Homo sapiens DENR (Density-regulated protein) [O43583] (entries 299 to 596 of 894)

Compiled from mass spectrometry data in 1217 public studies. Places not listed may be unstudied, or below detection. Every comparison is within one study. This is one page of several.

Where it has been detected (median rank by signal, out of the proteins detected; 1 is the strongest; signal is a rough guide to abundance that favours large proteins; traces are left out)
- CD4+ CAR-T cells | rank 1600 of 5100 (1 study)
- urothelial cells | rank 2000 of 7500 (1 study)
- bone marrow plasma cells | rank 1600 of 4900 (2 studies)
- MelJuSo cells | rank 1600 of 5000 (2 studies)
- lymph node perfusate | rank 870 of 1500 (1 study)
- myotubes | rank 1600 of 4800 (1 study)
- neutrophils | rank 1200 of 2900 (5 studies, 550 to 1900)
- ECRF24 cells | rank 1300 of 3300 (1 study)
- C1R cells | rank 1100 of 2200 (1 study)
- urothelial tumor cells | rank 1400 of 3700 (1 study)
- ERα-CALUX cells | rank 1600 of 4700 (1 study)
- MV4-11 cells | rank 1800 of 6300 (6 studies, 750 to 2900)
- nasal epithelium ALI culture | rank 1500 of 4300 (1 study)
- platelets | rank 1400 of 3500 (4 studies, 940 to 1800)
- breast tumor | rank 1500 of 4100 (7 studies, 1200 to 2500)
- iPSC-derived microglia | rank 1800 of 6500 (3 studies, 1200 to 2900)
- prefrontal cortex | rank 2100 of 8500 (1 study)
- iPSC-derived astrocytes | rank 1900 of 6800 (4 studies, 1200 to 3100)
- A549-hACE2 cells (Homo sapiens with Severe acute respiratory syndrome coronavirus 2) | rank 1900 of 6700 (1 study)
- SiHa cells (Homo sapiens with Human papillomavirus type 16) | rank 1400 of 3900 (1 study)
- HK-2 cells (Homo sapiens with Severe acute respiratory syndrome coronavirus 2) | rank 1500 of 4300 (1 study)
- naive B cells | rank 1300 of 3300 (2 studies, 900 to 1700)
- JeKo-1 cells | rank 1700 of 5500 (1 study)
- A673 cells | rank 1800 of 5900 (2 studies, 1500 to 2000)
- RC-K8 cells | rank 2100 of 7800 (1 study)
- LM3 cells | rank 1700 of 5300 (1 study)
- KG-1a cells | rank 1800 of 6000 (1 study)
- RD cells (Homo sapiens with Enterovirus A71) | rank 1200 of 2600 (1 study)
- SW1990 cells | rank 2000 of 7000 (1 study)
- medulloblastoma | rank 2000 of 7700 (2 studies, 1900 to 2200)
- iPSC-derived cortical neurons | rank 1700 of 5500 (2 studies, 1300 to 2100)
- AML cells | rank 1800 of 5800 (4 studies, 750 to 2300)
- embryonic stem cells | rank 2000 of 7200 (5 studies, 1100 to 3800)
- cerebral organoids | rank 1800 of 6100 (7 studies, 520 to 2600)
- differentiated neural progenitor cells | rank 1800 of 5900 (1 study)
- frontal lobe | rank 1300 of 3000 (1 study)
- urothelial cells (Homo sapiens with BK polyomavirus) | rank 2000 of 7500 (1 study)
- HepG2 cells | rank 1800 of 6200 (19 studies, middle half 1400 to 2000)
- A549-hACE2 cells | rank 1900 of 6700 (1 study)
- OE19 cells | rank 1300 of 3200 (1 study)
- B cells | rank 1600 of 4400 (2 studies, 840 to 2300)
- glioma stem cells | rank 2000 of 7000 (3 studies, 900 to 3000)
- brain microvascular endothelial cells | rank 1600 of 4900 (5 studies, 1400 to 1800)
- iPSC-derived podocytes | rank 1400 of 3400 (1 study)
- TT cells | rank 2100 of 8100 (1 study)
- parietal cortex | rank 1400 of 3700 (1 study)
- HEK293A cells | rank 1600 of 4400 (1 study)
- T-ALL cells | rank 1600 of 4800 (2 studies, 1300 to 2000)
- SIG-M5 cells | rank 1800 of 5800 (1 study)
- lymphoblastoid cells | rank 1400 of 3600 (2 studies, 1200 to 1700)
- HSB-2 cells | rank 1400 of 3300 (1 study)
- pericytes (Homo sapiens with Human immunodeficiency virus 1 with Severe acute respiratory syndrome coronavirus 2) | rank 1900 of 6500 (1 study)
- ACHN cells | rank 1400 of 3400 (1 study)
- WPMY-1 cells | rank 1300 of 3100 (1 study)
- P12-ICHIKAWA cells | rank 1400 of 3300 (1 study)
- left ventricle | rank 1700 of 5000 (5 studies, 1600 to 2200)
- SUIT-2 cells | rank 1100 of 2300 (2 studies, 1100 to 1200)
- NCI-H2030 cells | rank 1800 of 5600 (2 studies, 1500 to 2100)
- HFFF-TERT fibroblasts | rank 2000 of 6900 (2 studies, 1800 to 2200)
- glioblastoma cells | rank 1900 of 6400 (5 studies, 1400 to 3700)
- epidermal keratinocytes | rank 1400 of 3400 (2 studies, 1000 to 1800)
- blood neutrophils | rank 1500 of 4000 (6 studies, 730 to 2100)
- liver metastasis | rank 2000 of 7000 (1 study)
- gastric cancer cell lines | rank 2100 of 7500 (1 study)
- LS174T cells | rank 1700 of 4700 (2 studies, 1300 to 2000)
- iPSC-derived astrocytes (Homo sapiens with JC polyomavirus) | rank 2100 of 7600 (1 study)
- CFPAC-1 cells | rank 1100 of 2200 (2 studies, 1000 to 1200)
- H9 embryonic stem cells | rank 1600 of 4600 (1 study)
- Patu-T cells | rank 1300 of 2800 (1 study)
- ReN-derived astrocytes | rank 1200 of 2300 (1 study)
- PC-3 and PC-3M cells | rank 1300 of 2600 (1 study)
- kidney tubulointerstitium | rank 2000 of 6800 (1 study)
- mesenchymal stem cells | rank 1900 of 6300 (3 studies, 1300 to 2200)
- dermal microvascular endothelial cells | rank 2000 of 6700 (2 studies, 1700 to 2300)
- breast | rank 1600 of 4200 (4 studies, 1300 to 3100)
- OVCAR-3 cells | rank 2100 of 7300 (3 studies, 1300 to 2400)
- WM239A cells | rank 2100 of 7200 (1 study)
- PL45 cells | rank 1200 of 2500 (1 study)
- bone marrow mesenchymal stromal cells | rank 1700 of 4800 (2 studies, 1500 to 1900)
- HT-29 cells | rank 2100 of 7500 (5 studies, 1300 to 3300)
- medulloblastoma tumor | rank 2300 of 8300 (1 study)
- umbilical vein endothelial cells | rank 1600 of 4100 (6 studies, 920 to 3100)
- umbilical cord blood | rank 1200 of 2200 (1 study)
- LP-1 cells | rank 2200 of 8100 (1 study)
- luminal progenitor cells | rank 1900 of 5800 (1 study)
- cerebellum | rank 1400 of 3300 (2 studies, 1100 to 1800)
- tumor pericytes | rank 1900 of 5600 (1 study)
- substantia nigra | rank 1800 of 5000 (2 studies, 1300 to 2300)
- LGG275 astrocytoma cells | rank 1800 of 5300 (1 study)
- Mono-Mac-6 cells | rank 1900 of 6000 (1 study)
- BT-549 cells | rank 1900 of 5900 (4 studies, 1500 to 3800)
- anterior lens capsule | rank 1900 of 5500 (1 study)
- pluripotent stem cells | rank 1900 of 5600 (1 study)
- kidney organoids | rank 1600 of 3800 (2 studies, 990 to 2100)
- tonsil | rank 1800 of 5000 (1 study)
- neuroepithelial stem cells | rank 1400 of 3200 (1 study)
- iPSC-derived macrophages | rank 1700 of 4500 (4 studies, 1300 to 2700)
- hippocampus | rank 1600 of 4100 (4 studies, 960 to 1900)
- oral squamous cell carcinoma tissue | rank 1000 of 1700 (1 study)
- podocytes | rank 1300 of 2700 (2 studies, 1100 to 1500)
- femoral artery | rank 1500 of 3600 (1 study)
- LOUCY cells | rank 1500 of 3600 (1 study)
- lentoid bodies | rank 2400 of 8700 (1 study)
- HEK293T cells (Homo sapiens with Severe acute respiratory syndrome coronavirus 2) | rank 1800 of 5200 (1 study)
- HFFF-TERT fibroblasts (Homo sapiens with Vaccinia virus) | rank 2100 of 6900 (2 studies, 1900 to 2300)
- T-REx-293 cells | rank 2100 of 7100 (2 studies, 810 to 3500)
- bone marrow mesenchymal stem cells | rank 1600 of 4000 (3 studies, 280 to 3400)
- HFFF2 cells | rank 2100 of 6700 (1 study)
- outer annulus fibrosus | rank 990 of 1500 (1 study)
- testicular peritubular cells | rank 1300 of 2600 (2 studies, 720 to 1900)
- EOL-1 cells | rank 2000 of 5900 (1 study)
- nasal secretions | rank 960 of 1400 (1 study)
- RPE1 cells | rank 1600 of 3800 (4 studies, 1100 to 2000)
- head and neck squamous cell carcinoma tumor | rank 2500 of 9200 (1 study)
- UM-UC-3 cells | rank 1800 of 5200 (1 study)
- MDA-MB-436 cells | rank 1000 of 1600 (1 study)
- DU145 cells | rank 2000 of 6200 (2 studies, 1900 to 2200)
- SUM159PT cells | rank 1900 of 5600 (5 studies, 1100 to 3600)
- TEX cells | rank 2100 of 6800 (1 study)
- pancreatic ductal adenocarcinoma cells | rank 980 of 1400 (1 study)
- bone marrow reticulocytes | rank 1100 of 1700 (1 study)
- hepatic progenitor cells | rank 1500 of 3400 (1 study)
- RKO cells | rank 1900 of 5200 (9 studies, middle half 1700 to 2300)
- bronchoalveolar lavage fluid | rank 1100 of 1800 (3 studies, 360 to 1300)
- KG-1 cells | rank 2000 of 6000 (1 study)
- dental pulp stem cells | rank 1700 of 4400 (1 study)
- pancreas | rank 1800 of 4500 (5 studies, 1600 to 2000)
- CA1 region of hippocampus | rank 1900 of 5300 (1 study)
- colon goblet cells | rank 2100 of 6800 (1 study)
- intestinal organoid monolayers (Homo sapiens with microbial community) | rank 2100 of 6300 (1 study)
- peripheral blood leukocytes | rank 1700 of 4100 (1 study)
- ovarian carcinoma | rank 1700 of 4400 (1 study)
- peripheral blood mononuclear cells | rank 2000 of 5900 (5 studies, 780 to 3500)
- ME-1 cells | rank 2000 of 5800 (1 study)
- HUVEC | rank 2100 of 6300 (6 studies, 1000 to 2600)
- hepatocyte-like cells | rank 1500 of 3300 (1 study)
- intestine | rank 1200 of 2200 (1 study)
- cerebral cortex | rank 1900 of 5500 (5 studies, 1100 to 3100)
- AGS cells | rank 1900 of 5300 (3 studies, 1900 to 2400)
- cytotrophoblast progenitor cells | rank 1400 of 2900 (1 study)
- SGBS preadipocytes | rank 1300 of 2600 (1 study)
- OCI-Ly1 cells | rank 2300 of 7900 (1 study)
- 2102Ep cells | rank 1500 of 3200 (1 study)
- pancreatic stellate cells | rank 1400 of 2800 (2 studies, 870 to 1900)
- MOLT-16 cells | rank 1500 of 3400 (1 study)
- HPB-ALL cells | rank 1500 of 3200 (1 study)
- foreskin fibroblasts | rank 1900 of 5100 (2 studies, 1800 to 2000)
- H4 neuroglioma cells | rank 1600 of 3500 (1 study)
- fibroblasts | rank 2000 of 5700 (6 studies, 1100 to 3800)
- HPNE cells | rank 1900 of 4900 (1 study)
- thoracic aorta | rank 2200 of 6800 (1 study)
- A549-ACE2 cells (Homo sapiens with Severe acute respiratory syndrome-related coronavirus) | rank 2000 of 5700 (1 study)
- left atrium | rank 1900 of 5300 (1 study)
- Hs 766T cells | rank 1400 of 2700 (1 study)
- ALL-SIL cells | rank 1500 of 3300 (1 study)
- HCT116 cells | rank 1900 of 5300 (33 studies, middle half 1400 to 2300)
- intestinal epithelial cell monolayers | rank 2000 of 5500 (1 study)
- SK-BR-3 cells | rank 2000 of 5600 (3 studies, 500 to 3600)
- SaOS-2 cells | rank 2000 of 5400 (2 studies, 1600 to 2300)
- jejunal enteroids | rank 2200 of 6700 (1 study)
- right atrium | rank 2000 of 5200 (2 studies, 1900 to 2000)
- rectal cancer | rank 1700 of 4000 (1 study)
- hTERT-BJ-5ta fibroblasts | rank 1300 of 2300 (1 study)
- epithelial cells | rank 1400 of 2900 (1 study)
- memory T cells | rank 2000 of 5500 (1 study)
- CCRF-CEM cells | rank 1600 of 3600 (1 study)
- valve interstitial cells | rank 2400 of 7600 (1 study)
- PL-21 cells | rank 2100 of 5700 (1 study)
- A-498 cells | rank 2000 of 5300 (2 studies, 1400 to 2600)
- cartilage chondrocytes | rank 1500 of 3100 (1 study)
- SNU-387 cells | rank 2200 of 6300 (2 studies, 1100 to 3200)
- iPSC-derived neuronal cells | rank 2400 of 7600 (1 study)
- granulosa cells | rank 2000 of 5200 (2 studies, 1800 to 2100)
- ML-2 cells | rank 2100 of 5800 (1 study)
- skeletal muscle myotubes | rank 1600 of 3600 (1 study)
- VCaP cells | rank 2200 of 6300 (2 studies, 1700 to 2700)
- U1 cells (Homo sapiens with Human immunodeficiency virus 1) | rank 2200 of 6400 (1 study)
- lung | rank 2000 of 5300 (6 studies, 1400 to 2300)
- honeycomb cyst airway | rank 1600 of 3500 (1 study)
- A2780 cells | rank 2400 of 7300 (3 studies, 1200 to 2500)
- DLD-1 cells | rank 1700 of 3800 (9 studies, middle half 1600 to 2100)
- KARPAS-45 cells | rank 1600 of 3400 (1 study)
- colorectal tumor | rank 2200 of 6100 (3 studies, 2000 to 2200)
- renal proximal tubular epithelial cells (Homo sapiens with BK polyomavirus) | rank 2400 of 7500 (1 study)
- Huh-7 Lunet cells | rank 1400 of 2700 (1 study)
- renal proximal tubular epithelial cells | rank 2400 of 7500 (1 study)
- U937 cells | rank 2000 of 5400 (6 studies, 1400 to 2400)
- PEER cells | rank 1600 of 3400 (1 study)
- 3D bone model | rank 1600 of 3300 (1 study)
- alveolar type 2 epithelial cells | rank 1400 of 2600 (1 study)
- glioblastoma stem cells | rank 1600 of 3400 (1 study)
- peripheral blood leukemia cells | rank 2100 of 5600 (3 studies, 2100 to 2300)
- vertebra | rank 2100 of 5700 (1 study)
- lung tumor | rank 2100 of 5700 (4 studies, 1700 to 3100)
- KGN cells | rank 1800 of 4100 (3 studies, 1500 to 2600)
- midbrain organoids | rank 1900 of 4400 (2 studies, 1200 to 2600)
- iPSC-derived retinal pigment epithelium | rank 2500 of 7600 (1 study)
- SKOV3-IP1 cells | rank 2200 of 6300 (1 study)
- MKL-1 cells (Homo sapiens with Merkel cell polyomavirus) | rank 1800 of 3900 (1 study)
- JJN-3 cells | rank 2600 of 8400 (1 study)
- dentate gyrus | rank 2000 of 4900 (1 study)
- T24 cells | rank 1900 of 4400 (4 studies, 1600 to 2000)
- HMC3 cells | rank 2500 of 8100 (2 studies, 2500 to 2600)
- blood platelets | rank 1600 of 3200 (3 studies, 940 to 2500)
- RD cells | rank 2500 of 7700 (2 studies)
- PANC-1 and stellate cell co-culture | rank 1300 of 2200 (1 study)
- stratum corneum | rank 1700 of 3500 (1 study)
- cancer-associated fibroblasts | rank 2300 of 6700 (2 studies, 2000 to 2700)
- primary hepatocytes | rank 2100 of 5400 (2 studies)
- GSC456 glioblastoma stem cells | rank 2400 of 7000 (1 study)
- naive T cells | rank 2100 of 5400 (1 study)
- pancreatic ductal adenocarcinoma xenograft (Homo sapiens with Mus musculus) | rank 1500 of 2800 (1 study)
- DKFZ-BT40 cells | rank 2200 of 5600 (1 study)
- MM6 cells | rank 2200 of 5900 (1 study)
- SNU-423 cells | rank 2300 of 6600 (1 study)
- bone marrow | rank 1800 of 3800 (2 studies, 1300 to 2300)
- A549-ACE2 cells (Homo sapiens with Severe acute respiratory syndrome coronavirus 2) | rank 2200 of 5700 (3 studies, 1300 to 2200)
- cultured cancer cells | rank 2600 of 8300 (1 study)
- embryoid bodies | rank 2500 of 7200 (1 study)
- OCI cells | rank 1600 of 2900 (1 study)
- EGI-1 cells | rank 2200 of 5800 (1 study)
- right ventricle myocardium | rank 1500 of 2600 (1 study)
- WM-266-4 cells | rank 1400 of 2500 (1 study)
- keratinocytes | rank 1900 of 4100 (6 studies, 1600 to 2700)
- PNT1A cells | rank 2100 of 5300 (1 study)
- OCI-AML3 cells | rank 1900 of 4300 (3 studies, 850 to 2200)
- pancreatic duct-like organoids | rank 2100 of 5200 (2 studies, 2000 to 2200)
- coronary artery endothelial cells | rank 2000 of 4700 (3 studies, 1300 to 2100)
- MOLM-13 cells | rank 2500 of 7600 (2 studies, 2200 to 2800)
- iPS cells | rank 1800 of 3800 (4 studies, 980 to 2500)
- 1BR3-hTERT cells | rank 2500 of 7400 (1 study)
- MCF7 and T47D cells | rank 2500 of 7400 (1 study)
- esophagus | rank 2000 of 4600 (4 studies, 1200 to 3900)
- QH cells | rank 1700 of 3500 (1 study)
- HFFF2 cells (Homo sapiens with Human betaherpesvirus 5) | rank 2400 of 6800 (1 study)
- Huh7 cells (Homo sapiens with SARS coronavirus) | rank 2400 of 6500 (1 study)
- jejunal enterocytes | rank 2300 of 6200 (1 study)
- CD3+ T cells | rank 1600 of 3100 (1 study)
- peripheral blood AML blasts | rank 2200 of 5500 (1 study)
- SK-N-SH cells (Homo sapiens with Japanese encephalitis virus) | rank 1700 of 3200 (1 study)
- OCI-AML5 cells | rank 2300 of 5900 (1 study)
- THP-1 macrophages (Homo sapiens with Vaccinia virus) | rank 2500 of 7200 (1 study)
- exocrine pancreas parenchyma | rank 2300 of 5900 (1 study)
- left ventricle myocardium | rank 1500 of 2700 (1 study)
- C-28/I2 cells | rank 1800 of 3800 (1 study)
- SD-1 cells | rank 2300 of 5700 (1 study)
- THP-1 cells (Homo sapiens with Mycobacterium marinum) | rank 1700 of 3100 (1 study)
- transplanted colon organoids | rank 2100 of 4700 (1 study)
- HL-60 cells | rank 2300 of 5700 (3 studies, 650 to 2400)
- pericytes | rank 2400 of 6500 (1 study)
- colon mucosa | rank 2000 of 4600 (2 studies, 1800 to 2300)
- bone marrow stromal stem cells | rank 1800 of 3700 (1 study)
- A549 cells (Homo sapiens with Human adenovirus C serotype 5) | rank 2300 of 5600 (1 study)
- conventional CD4+ T cells | rank 1700 of 3000 (1 study)
- interventricular septum | rank 2200 of 5400 (1 study)
- N/TERT keratinocytes | rank 2100 of 4700 (1 study)
- NB1 cells | rank 2800 of 8300 (2 studies, 2700 to 2800)
- 451Lu cells | rank 1900 of 4000 (1 study)
- K029A cells | rank 2500 of 6600 (1 study)
- left atrial appendage | rank 1400 of 2200 (1 study)
- UPMD2 cells | rank 1700 of 3200 (1 study)
- regulatory T cells | rank 1700 of 3100 (1 study)
- cardiac organoids | rank 2200 of 5200 (2 studies, 1900 to 2500)
- pelvis | rank 2300 of 5400 (1 study)
- NCI-H1650 cells | rank 1800 of 3300 (1 study)
- metastatic pancreatic ductal adenocarcinoma tumor | rank 2600 of 7000 (1 study)
- ileum | rank 1800 of 3500 (1 study)
- SNU-C5 cells (Homo sapiens with Escherichia coli) | rank 3000 of 9100 (1 study)
- skull | rank 2200 of 5100 (1 study)
- CHME3 cells | rank 1900 of 3800 (1 study)
- myospheres | rank 1500 of 2500 (1 study)
- CD4+CCR6+ T cells | rank 2200 of 5000 (1 study)
- pheochromocytoma cells | rank 1900 of 3600 (1 study)
- thymus | rank 1700 of 3100 (1 study)
- iPSC-derived endothelial cells | rank 2600 of 6700 (1 study)
- kidney | rank 2300 of 5400 (2 studies, 1300 to 3300)
- IGROV1 cells | rank 2300 of 5200 (1 study)
- liver sinusoidal endothelial cells | rank 2600 of 6800 (1 study)
- pancreatic stroma | rank 2300 of 5300 (1 study)
- right atrial appendage | rank 2000 of 3900 (1 study)
- colon submucosa/wall | rank 1700 of 3000 (1 study)
- SCaBER cells | rank 2300 of 5400 (1 study)
- HPAC cells | rank 1600 of 2400 (3 studies, 1300 to 2500)
- WaGa cells (Homo sapiens with Merkel cell polyomavirus) | rank 2100 of 4200 (1 study)
- Hs 578T cells | rank 2400 of 5600 (2 studies, 1900 to 2900)
- iPSC-derived cardioids | rank 2200 of 4600 (1 study)
- SK-N-SH cells (Homo sapiens with West Nile virus) | rank 1800 of 3200 (1 study)
- Hep3B2.1-7 cells | rank 2600 of 6600 (1 study)
- PeTa cells | rank 2000 of 3700 (1 study)
- frontal cortex | rank 2100 of 4100 (3 studies, 660 to 2200)
- SNU-C5 cells | rank 2900 of 8000 (1 study)
- Caki-2 cells | rank 1900 of 3300 (1 study)
- monocyte-derived mature dendritic cells (Homo sapiens with Human alphaherpesvirus 1) | rank 2000 of 3900 (1 study)
- IMR-32 cells | rank 1800 of 3200 (1 study)
- NCH82 cells | rank 1700 of 2600 (1 study)
- HFF-1 cells | rank 2400 of 5400 (3 studies, 1500 to 2500)
- MKN45 cells | rank 1600 of 2400 (1 study)
- low-density neutrophils | rank 1900 of 3200 (1 study)